== BAX – BCL2 associated X, apoptosis regulator in Felis catus ==

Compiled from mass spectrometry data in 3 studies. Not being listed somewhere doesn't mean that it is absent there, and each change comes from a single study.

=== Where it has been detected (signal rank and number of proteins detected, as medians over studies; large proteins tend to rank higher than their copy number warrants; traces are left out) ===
  connective tissue — rank 470 of 1800 (1 study)
  blood serum — rank 700 of 1600 (1 study)
  oocytes — rank 2000 of 3200 (1 study)